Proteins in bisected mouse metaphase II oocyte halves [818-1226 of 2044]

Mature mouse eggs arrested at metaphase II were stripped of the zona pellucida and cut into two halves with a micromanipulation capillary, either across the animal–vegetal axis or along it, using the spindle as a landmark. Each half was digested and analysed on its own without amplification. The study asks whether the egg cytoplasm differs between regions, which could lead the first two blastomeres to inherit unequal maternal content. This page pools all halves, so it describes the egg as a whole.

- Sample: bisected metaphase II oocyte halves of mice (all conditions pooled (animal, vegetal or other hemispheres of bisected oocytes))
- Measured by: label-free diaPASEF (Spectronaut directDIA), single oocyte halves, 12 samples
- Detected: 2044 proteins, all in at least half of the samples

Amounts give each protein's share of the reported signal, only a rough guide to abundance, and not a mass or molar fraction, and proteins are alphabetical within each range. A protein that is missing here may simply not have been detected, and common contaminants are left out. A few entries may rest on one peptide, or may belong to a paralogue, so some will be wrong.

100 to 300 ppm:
- Aladin (Aaas)
- ATP-binding cassette sub-family F member 3 (Abcf3)
- 3-ketoacyl-CoA thiolase, mitochondrial (Acaa2)
- Short/branched chain specific acyl-CoA dehydrogenase, mitochondrial (Acadsb)
- Aggrecan core protein (Acan)
- Golgi resident protein GCP60 (Acbd3)
- ATP-citrate synthase (Acly)
- Cytoplasmic aconitate hydratase (Aco1)
- Cytosolic acyl coenzyme A thioester hydrolase (Acot7)
- Disintegrin and metalloproteinase domain-containing protein 10 (Adam10)
- Alcohol dehydrogenase class-3 (Adh5)
- Putative adenosylhomocysteinase 3 (Ahcyl2/Ahcyl1)
- Adenylate kinase isoenzyme 1 (Ak1)
- A-kinase anchor protein 1, mitochondrial (Akap1)
- Akirin-2 (Akirin2)
- THO complex subunit 4 (Alyref)
- Annexin A5 (Anxa5)
- AP-1 complex subunit mu-2 (Ap1m2)
- AP-2 complex subunit sigma (Ap2s1)
- ADP-ribosylation factor 6 (Arf6)
- E3 ubiquitin-protein ligase ARIH1 (Arih1)
- PRA1 family protein 3 (Arl6ip5)
- Armadillo repeat-containing protein 1 (Armc1)
- Actin-related protein 2/3 complex subunit 1B (Arpc1b)
- Actin-related protein 2/3 complex subunit 3 (Arpc3)
- cAMP-regulated phosphoprotein 19 (Arpp19)
- Outer mitochondrial transmembrane helix translocase (Atad1)
- Autophagy-related protein 16-1 (Atg16l1)
- Atlastin-3 (Atl3)
- Calcium-transporting ATPase type 2C member 1 (Atp2c1)
- ATP synthase F(0) complex subunit g, mitochondrial (Atp5mg)
- ATP synthase peripheral stalk subunit F6, mitochondrial (Atp5pf)
- V-type proton ATPase subunit C 1 (Atp6v1c1)
- Ataxin-2-like protein (Atxn2l)
- Aurora kinase C (Aurkc)
- Flavin reductase (NADPH) (Blvrb)
- BTB/POZ domain-containing protein 16 (Btbd16)
- Complement C3 (C3)
- Carbonic anhydrase 3 (Ca3)
- Calcium-binding protein 39-like (Cab39l)
- Cysteine--tRNA ligase, cytoplasmic (Cars1)
- Caveolin-1 (Cav1)
- Coiled-coil domain-containing protein 117 (Ccdc117)
- CD44 antigen (Cd44)
- Choline dehydrogenase, mitochondrial (Chdh)
- Chitinase-like protein 3 (Chil3)
- Cytoskeleton-associated protein 5 (Ckap5)
- Chloride intracellular channel protein 4 (Clic4)
- Putative lipid scramblase CLPTM1 (Clptm1)
- Calponin-3 (Cnn3)
- Collagen, type VI, alpha 3 (Col6a3)
- Coronin-1B (Coro1b)
- Cytochrome c oxidase subunit 7B, mitochondrial (Cox7b)
- Carboxypeptidase A1 (Cpa1)
- Carnitine O-palmitoyltransferase 2, mitochondrial (Cpt2)
- Exportin-2 (Cse1l)
- Cystatin-B (Cstb)
- Catenin alpha-1 (Ctnna1)
- CTP synthase 1 (Ctps1)
- Cullin-2 (Cul2)
- Decorin (Dcn)
- Dynactin subunit 2 (Dctn2)
- dCTP pyrophosphatase 1 (Dctpp1)
- DCN1-like protein 1 (Dcun1d1)
- ATP-dependent RNA helicase DDX39A (Ddx39a)
- Dihydrofolate reductase (Dhfr)
- Dehydrogenase/reductase SDR family member 1 (Dhrs1)
- ATP-dependent RNA helicase A (Dhx9)
- Protein diaphanous homolog 1 (Diaph1)
- DnaJ homolog subfamily B member 4 (Dnajb4)
- DnaJ homolog subfamily B member 6 (Dnajb6)
- Dihydropyrimidinase-related protein 2 (Dpysl2)
- Probable E3 ubiquitin-protein ligase DTX2 (Dtx2)
- Deoxyuridine 5'-triphosphate nucleotidohydrolase (Dut)
- Cytoplasmic dynein 1 intermediate chain 2 (Dync1i2)
- Enoyl-CoA hydratase domain-containing protein 3, mitochondrial (Echdc3)
- Enoyl-CoA delta isomerase 1, mitochondrial (Eci1)
- EH domain-containing protein 1 (Ehd1)
- Eukaryotic translation initiation factor 1 (Eif1)
- Translation initiation factor eIF2B subunit alpha (Eif2b1)
- Eukaryotic translation initiation factor 3 subunit B (Eif3b)
- Eukaryotic translation initiation factor 3 subunit L (Eif3l)
- Eukaryotic translation initiation factor 4E type 3 (Eif4e3)
- Eukaryotic translation initiation factor 4H (Eif4h)
- Eukaryotic translation initiation factor 5 (Eif5)
- S-formylglutathione hydrolase (Esd)
- Electron transfer flavoprotein subunit beta (Etfb)
- Protein FAM3C (Fam3c)
- Fatty acid synthase (Fasn)
- Fibulin-1 (Fbln1)
- F-box and WD-40 domain protein 22 (Fbxw22)
- Squalene synthase (Fdft1)
- Fermitin family homolog 2 (Fermt2)
- Fermitin family homolog 3 (Fermt3)
- Mitochondrial fission 1 protein (Fis1)
- Peptidyl-prolyl cis-trans isomerase FKBP4 (Fkbp4)
- Folylpolyglutamate synthase, mitochondrial (Fpgs)
- Far upstream element-binding protein 1 (Fubp1)
- Isoform of Q9WVR4, Fragile X mental retardation syndrome-related protein 2 (Fxr2)
- Glutamate dehydrogenase 1, mitochondrial (Glud1)
- Guanine nucleotide-binding protein G(i) subunit alpha-2 (Gnai2)
- Guanine nucleotide-binding protein G(i) subunit alpha-3 (Gnai3)
- Golgi reassembly-stacking protein 2 (Gorasp2)
- GrpE protein homolog 1, mitochondrial (Grpel1)
- Eukaryotic peptide chain release factor GTP-binding subunit ERF3A (Gspt1)
- Glutathione S-transferase omega-1 (Gsto1)
- Histone H2A.Z (H2az1/H2az2)
- Histone H2B type 2-E (H2bc21/H2bc26/H2bu2)
- Hyaluronan and proteoglycan link protein 1 (Hapln1)
- Histone deacetylase 2 (Hdac2)
- E3 ubiquitin-protein ligase HECTD1 (Hectd1)
- 3-hydroxyisobutyrate dehydrogenase, mitochondrial (Hibadh)
- Signal peptide peptidase (Hm13)
- Heme oxygenase 2 (Hmox2)
- Heterogeneous nuclear ribonucleoprotein A/B (Hnrnpab)
- Heterogeneous nuclear ribonucleoprotein D0 (Hnrnpd)
- Isoform of D3Z3N4, Heterogeneous nuclear ribonucleoprotein H3 (Hnrnph3)
- Heterogeneous nuclear ribonucleoprotein R (Hnrnpr)
- Heat shock 70 kDa protein 4L (Hspa4l)
- E3 ubiquitin-protein ligase HUWE1 (Huwe1)
- Isoleucine--tRNA ligase, cytoplasmic (Iars1)
- Interferon-induced protein with tetratricopeptide repeats 1B-like 2 (Ifit1bl2)
- Insulin-like growth factor 2 mRNA-binding protein 3 (Igf2bp3)
- Interleukin enhancer-binding factor 2 (Ilf2)
- Interleukin enhancer-binding factor 3 (Ilf3)
- Importin-8 (Ipo8)
- Inositol-3-phosphate synthase 1 (Isyna1)
- Alpha-ketoglutarate dehydrogenase component 4 (Kgd4)
- Isoform of Q61595, Kinectin (Ktn1)
- Laminin subunit beta-1 (Lamb1)
- Lysosome-associated membrane glycoprotein 1 (Lamp1)
- Ragulator complex protein LAMTOR2 (Lamtor2)
- Ragulator complex protein LAMTOR3 (Lamtor3)
- Cytosol aminopeptidase (Lap3)
- Delta(14)-sterol reductase LBR (Lbr)
- L-lactate dehydrogenase A chain (Ldha)
- Lamin-B1 (Lmnb1)
- Lamin-B2 (Lmnb2)
- Phosphatidate phosphatase LPIN2 (Lpin2)
- Leucine-rich HEV glycoprotein (Lrg1)
- Protein LSM14 homolog A (Lsm14a)
- Dual specificity mitogen-activated protein kinase kinase 1 (Map2k1)
- Microtubule-associated protein RP/EB family member 2 (Mapre2)
- DNA replication licensing factor MCM2 (Mcm2)
- NADP-dependent malic enzyme (Me1)
- NAD-dependent malic enzyme, mitochondrial (Me2)
- Methionine aminopeptidase 2 (Metap2)
- Glutathione S-transferase 3, mitochondrial (Mgst3)
- Calcium uptake protein 1, mitochondrial (Micu1)
- Malectin (Mlec)
- MOB-like protein phocein (Mob4)
- 3-mercaptopyruvate sulfurtransferase (Mpst)
- Cytochrome c oxidase subunit 1 (Mtco1)
- Cytochrome c oxidase subunit 2 (Mtco2)
- Myotrophin (Mtpn)
- c-Myc-binding protein (Mycbp)
- Isoform of O08638, Myosin-11 (Myh11)
- Myosin-4 (Myh4)
- Unconventional myosin-Vb (Myo5b)
- N-alpha-acetyltransferase 35, NatC auxiliary subunit (Naa35)
- NAD kinase 2, mitochondrial (Nadk2)
- Asparagine--tRNA ligase, cytoplasmic (Nars1)
- Neutral cholesterol ester hydrolase 1 (Nceh1)
- NADH dehydrogenase [ubiquinone] 1 alpha subcomplex subunit 13 (Ndufa13)
- NADH dehydrogenase [ubiquinone] 1 alpha subcomplex subunit 9, mitochondrial (Ndufa9)
- NADH dehydrogenase [ubiquinone] iron-sulfur protein 2, mitochondrial (Ndufs2)
- Cysteine desulfurase (Nfs1)
- Nuclear transcription factor, X-box-binding-like 1 (Nfxl1)
- NACHT, LRR and PYD domains-containing protein 4A (Nlrp4a)
- Nicotinamide N-methyltransferase (Nnmt)
- Puromycin-sensitive aminopeptidase (Npepps)
- Nuclear protein localization protein 4 homolog (Nploc4)
- Cytosolic purine 5'-nucleotidase (Nt5c2)
- 5'-nucleotidase (Nt5e)
- Nuclear pore complex protein Nup98-Nup96 (Nup98)
- Obg-like ATPase 1 (Ola1)
- Embryonic polyadenylate-binding protein 2 (Pabpn1l)
- Mitochondrial import inner membrane translocase subunit TIM16 (Pam16)
- Protein PBDC1 (Pbdc1)
- Propionyl-CoA carboxylase alpha chain, mitochondrial (Pcca)
- Pyridoxal-dependent decarboxylase domain-containing protein 1 (Pdxdc1)
- Prefoldin subunit 5 (Pfdn5)
- ATP-dependent 6-phosphofructokinase, liver type (Pfkl)
- ATP-dependent 6-phosphofructokinase, muscle type (Pfkm)
- ATP-dependent 6-phosphofructokinase, platelet type (Pfkp)
- Serine/threonine-protein phosphatase PGAM5, mitochondrial (Pgam5)
- Phosphoglucomutase-1 (Pgm1)
- Phosphopentomutase (Pgm2)
- Membrane-associated progesterone receptor component 2 (Pgrmc2)
- Isoform of O35904, Phosphatidylinositol-4,5-bisphosphate 3-kinase (Pik3cd)
- Phosphatidylinositol 3-kinase regulatory subunit alpha (Pik3r1)
- Peptidyl-prolyl cis-trans isomerase NIMA-interacting 4 (Pin4)
- Presequence protease, mitochondrial (Pitrm1)
- DNA polymerase epsilon subunit 3 (Pole3)
- Peptidyl-prolyl cis-trans isomerase H (Ppih)
- Serine/threonine-protein phosphatase PP1-alpha catalytic subunit (Ppp1ca)
- Protein phosphatase 1 regulatory subunit 7 (Ppp1r7)
- Peroxiredoxin-4 (Prdx4)
- Guanine nucleotide-exchange factor SEC12 (Preb)
- Prolargin (Prelp)
- cAMP-dependent protein kinase catalytic subunit alpha (Prkaca/Prkacb)
- Proteasome subunit alpha type-5 (Psma5)
- Proteasome subunit beta type-1 (Psmb1)
- Proteasome subunit beta type-4 (Psmb4)
- Proteasome subunit beta type-6 (Psmb6)
- 26S proteasome regulatory subunit 6B (Psmc4)
- 26S proteasome regulatory subunit 8 (Psmc5)
- 26S proteasome regulatory subunit 10B (Psmc6)
- 26S proteasome non-ATPase regulatory subunit 12 (Psmd12)
- 26S proteasome non-ATPase regulatory subunit 2 (Psmd2)
- 26S proteasome non-ATPase regulatory subunit 7 (Psmd7)
- Proteasome activator complex subunit 3 (Psme3)
- Polypyrimidine tract-binding protein 1 (Ptbp1)
- Ras-related C3 botulinum toxin substrate 1 (Rac1)
- RNA-binding protein 8A (Rbm8a)
- Reticulocalbin-2 (Rcn2)
- Receptor expression-enhancing protein 2 (Reep2)
- Ret finger protein-like 4A (Rfpl4a)
- Relaxin-3 (Rln3)
- Large ribosomal subunit protein eL24 (Rpl24)
- Large ribosomal subunit protein eL34 (Rpl34)
- Large ribosomal subunit protein eL36 (Rpl36)
- Large ribosomal subunit protein uL6 (Rpl9)
- Large ribosomal subunit protein uL10 (Rplp0)
- Small ribosomal subunit protein uS19 (Rps15)
- Small ribosomal subunit protein eS27-like (Rps27l)
- Ribosomal protein S6 kinase alpha-3 (Rps6ka3)
- Ras suppressor protein 1 (Rsu1)
- RuvB-like 1 (Ruvbl1)
- Phosphatidylinositol-3-phosphatase SAC1 (Sacm1l)
- SUMO-activating enzyme subunit 1 (Sae1)
- Deoxynucleoside triphosphate triphosphohydrolase SAMHD1 (Samhd1)
- Isoform of P36536, GTP-binding protein SAR1a (Sar1a)
- Serine--tRNA ligase, cytoplasmic (Sars1)
- Sec1 family domain-containing protein 1 (Scfd1)
- Stromal cell-derived factor 2 (Sdf2)
- Protein sel-1 homolog 1 (Sel1l)
- SERPINE1 mRNA-binding protein 1 (Serbp1)
- NAD-dependent protein deacylase sirtuin-5, mitochondrial (Sirt5)
- Tricarboxylate transport protein, mitochondrial (Slc25a1)
- Mitochondrial ornithine transporter 1 (Slc25a15)
- Amino acid transporter heavy chain SLC3A2 (Slc3a2)
- Small nuclear ribonucleoprotein-associated protein B (Snrpb/Snrpn)
- Small nuclear ribonucleoprotein Sm D2 (Snrpd2)
- Small nuclear ribonucleoprotein Sm D3 (Snrpd3)
- Superoxide dismutase [Mn], mitochondrial (Sod2)
- Spectrin alpha chain, non-erythrocytic 1 (Sptan1)
- Spermidine synthase (Srm)
- Serine/arginine-rich splicing factor 2 (Srsf2)
- FACT complex subunit SSRP1 (Ssrp1)
- Stathmin (Stmn1)
- Stomatin-like protein 2, mitochondrial (Stoml2)
- Dolichyl-diphosphooligosaccharide--protein glycosyltransferase subunit STT3A (Stt3a)
- E3 ubiquitin-protein ligase CHIP (Stub1)
- Succinate--CoA ligase [ADP-forming] subunit beta, mitochondrial (Sucla2)
- Small ubiquitin-related modifier 3 (Sumo3)
- FACT complex subunit SPT16 (Supt16h)
- Isoform of Q8K3D3, DNA repair protein SWI5 homolog (Swi5)
- Transaldolase (Taldo1)
- Threonine--tRNA ligase 1, cytoplasmic (Tars1)
- TBC1 domain family member 15 (Tbc1d15)
- Tubulin-folding cofactor B (Tbcb)
- Transcription elongation factor A protein 1 (Tcea1)
- Tudor and KH domain-containing protein (Tdrkh)
- Very-long-chain enoyl-CoA reductase (Tecr)
- Thyroid hormone receptor-associated protein 3 (Thrap3)
- Mitochondrial import inner membrane translocase subunit TIM44 (Timm44)
- Talin-1 (Tln1)
- Transmembrane emp24 domain-containing protein 3 (Tmed3)
- Transportin-1 (Tnpo1)
- Tripeptidyl-peptidase 2 (Tpp2)
- Tubulin--tyrosine ligase-like protein 12 (Ttll12)
- Dolichyl-diphosphooligosaccharide--protein glycosyltransferase subunit TUSC3 (Tusc3)
- Splicing factor U2AF 65 kDa subunit (U2af2)
- Ubiquitin-like modifier-activating enzyme 6 (Uba6)
- Ubiquitin-conjugating enzyme E2 H (Ube2h)
- Ubiquilin-1 (Ubqln1)
- UBX domain-containing protein 1 (Ubxn1)
- UDP-glucose:glycoprotein glucosyltransferase 1 (Uggt1)
- Uridine 5'-monophosphate synthase (Umps)
- Ubiquitin carboxyl-terminal hydrolase 15 (Usp15)
- Ubiquitin carboxyl-terminal hydrolase 19 (Usp19)
- Isoform of Q6A4J8, Ubiquitin carboxyl-terminal hydrolase 7 (Usp7)
- Vesicle-associated membrane protein 3 (Vamp3)
- Vinculin (Vcl)
- Xaa-Pro aminopeptidase 1 (Xpnpep1)
- Exportin-7 (Xpo7)
- Transcriptional coactivator YAP1 (Yap1)
- Zinc finger protein 57 (Zfp57)

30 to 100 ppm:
- Alanine--tRNA ligase, cytoplasmic (Aars1)
- Acylphosphatase-1 (Acyp1)
- Adenosine deaminase (Ada)
- Proteasomal ubiquitin receptor ADRM1 (Adrm1)
- AP-2 complex subunit mu (Ap2m1)
- Apolipoprotein E (Apoe)
- MICOS complex subunit Mic27 (Apool)
- Rho GTPase-activating protein 1 (Arhgap1)
- ADP-ribosylation factor-like protein 2 (Arl2)
- Histone chaperone ASF1A (Asf1a)
- Atlastin-2 (Atl2)
- Large proline-rich protein BAG6 (Bag6)
- Carbonic anhydrase 2 (Ca2)
- Calcium channel flower homolog (Cacfd1)
- Adenylyl cyclase-associated protein 1 (Cap1)
- Ubiquitin-conjugating enzyme E2 R1 (Cdc34)
- Hsp90 co-chaperone Cdc37 (Cdc37)
- Hsp90 co-chaperone Cdc37-like 1 (Cdc37l1)
- Charged multivesicular body protein 4b (Chmp4b)
- Protein CIP2A (Cip2a)
- Cytoskeleton-associated protein 4 (Ckap4)
- UMP-CMP kinase (Cmpk1)
- Collagen alpha-1(XII) chain (Col12a1)
- Coatomer subunit epsilon (Cope)
- COP9 signalosome complex subunit 7b (Cops7b)
- Adapter molecule crk (Crk)
- Cold shock domain-containing protein E1 (Csde1)
- Cathepsin B (Ctsb)
- Probable ATP-dependent RNA helicase DDX17 (Ddx17)
- Isoform of Q61496, RNA helicase (Ddx4)
- Dynamin-2 (Dnm2)
- Protein DOP1B (Dop1b)
- Thymidylate kinase (Dtymk)
- 116 kDa U5 small nuclear ribonucleoprotein component (Eftud2)
- Eukaryotic translation initiation factor 3 subunit C (Eif3c)
- Isoform of O70318, Band 4.1-like protein 2 (Epb41l2)
- Eukaryotic peptide chain release factor subunit 1 (Etf1)
- Electron transfer flavoprotein subunit alpha, mitochondrial (Etfa)
- Oxaloacetate tautomerase Fahd2a, mitochondrial (Fahd2a)
- Protein FAM151A (Fam151a)
- F-box only protein 7 (Fbxo7)
- Peptidyl-prolyl cis-trans isomerase FKBP3 (Fkbp3)
- Neutral alpha-glucosidase AB (Ganab)
- Glutamine--fructose-6-phosphate aminotransferase [isomerizing] 1 (Gfpt1)
- GDP-L-fucose synthase (Gfus)
- Aspartate aminotransferase, mitochondrial (Got2)
- Phospholipid hydroperoxide glutathione peroxidase GPX4 (Gpx4)
- Guanylate kinase (Guk1)
- Isoform of Q9R062, Glycogenin (Gyg)
- Hydroxyacyl-coenzyme A dehydrogenase, mitochondrial (Hadh)
- Histidine--tRNA ligase, cytoplasmic (Hars1)
- Protein Hook homolog 1 (Hook1)
- (3R)-3-hydroxyacyl-CoA dehydrogenase (Hsd17b8)
- Serine protease HTRA2, mitochondrial (Htra2)
- Ras GTPase-activating-like protein IQGAP1 (Iqgap1)
- Jupiter microtubule associated homolog 1 (Jpt1)
- Far upstream element-binding protein 2 (Khsrp)
- Mitochondrial proton/calcium exchanger protein (Letm1)
- Acyl-protein thioesterase 1 (Lypla1)
- Protein mago nashi homolog (Magoh/Magohb)
- Mesencephalic astrocyte-derived neurotrophic factor (Manf)
- Mitogen-activated protein kinase 3 (Mapk3)
- Microtubule-associated protein RP/EB family member 1 (Mapre1)
- MICOS complex subunit MIC13 (Micos13)
- MMS19 nucleotide excision repair protein homolog (Mms19)
- Monofunctional C1-tetrahydrofolate synthase, mitochondrial (Mthfd1l)
- Alpha-soluble NSF attachment protein (Napa)
- Nucleoporin NDC1 (Ndc1)
- NADH dehydrogenase [ubiquinone] 1 alpha subcomplex subunit 2 (Ndufa2)
- NADH dehydrogenase [ubiquinone] 1 beta subcomplex subunit 10 (Ndufb10)
- Na(+)/H(+) exchange regulatory cofactor NHE-RF1 (Nherf1)
- Non-POU domain-containing octamer-binding protein (Nono)
- NAD(P)H dehydrogenase [quinone] 1 (Nqo1)
- Oocyte-specific homeobox protein 5 (Obox5)
- Isoform of Q6PHQ9, Polyadenylate-binding protein (Pabpc4)
- Protein disulfide-isomerase A5 (Pdia5)
- Prefoldin subunit 6 (Pfdn6)
- Plectin (Plec)
- DNA-directed RNA polymerase II subunit RPB4 (Polr2d)
- Serine/threonine-protein phosphatase 5 (Ppp5c)
- Protein regulator of cytokinesis 1 (Prc1)
- Protein kinase C delta type (Prkcd)
- Proteasome subunit alpha type-7 (Psma7)
- 26S proteasome regulatory subunit 7 (Psmc2)
- Poly(U)-binding-splicing factor PUF60 (Puf60)
- Ras-related protein Rab-10 (Rab10)
- Ras-related protein Rab-38 (Rab38)
- RAB11-binding protein RELCH (Relch)
- Protein RER1 (Rer1)
- RING finger protein 141 (Rnf141)
- Replication protein A 70 kDa DNA-binding subunit (Rpa1)
- RNA-splicing ligase RtcB homolog (Rtcb)
- Signal peptidase complex catalytic subunit SEC11A (Sec11a)
- Small glutamine-rich tetratricopeptide repeat-containing protein alpha (Sgta)
- Endophilin-B2 (Sh3glb2)
- Probable proton-coupled zinc antiporter SLC30A3 (Slc30a3)
- Structural maintenance of chromosomes protein 2 (Smc2)
- Spastin (Spast)
- Protein sprouty homolog 4 (Spry4)
- Syntaxin-17 (Stx17)
- Succinate--CoA ligase [ADP/GDP-forming] subunit alpha, mitochondrial (Suclg1)
- Transcription initiation factor TFIID subunit 7 (Taf7)
- TAR DNA-binding protein 43 (Tardbp)
- Tubulin-specific chaperone D (Tbcd)
- TIP41-like protein (Tiprl)
- Mitochondrial import receptor subunit TOM40 homolog (Tomm40)
- Isoform of P58771, Tropomyosin alpha-1 chain (Tpm1)
- Heat shock protein 75 kDa, mitochondrial (Trap1)
- Trafficking protein particle complex subunit 3 (Trappc3)
- Ubiquitin-like protein 4A (Ubl4a)
- Ubiquitin recognition factor in ER-associated degradation protein 1 (Ufd1)
- Ubiquinol-cytochrome c reductase complex assembly factor 2 (Uqcc2)
- Cytochrome b-c1 complex subunit 7 (Uqcrb)
- Non-selective voltage-gated ion channel VDAC1 (Vdac1)
- Vacuolar protein sorting-associated protein VTA1 homolog (Vta1)
- WW domain-binding protein 2 (Wbp2)
- Serine/threonine-protein kinase WNK1 (Wnk1)
- Serine/threonine-protein kinase WNK2 (Wnk2)
- YTH domain-containing family protein 3 (Ythdf3)
- Zona pellucida sperm-binding protein 3 (Zp3)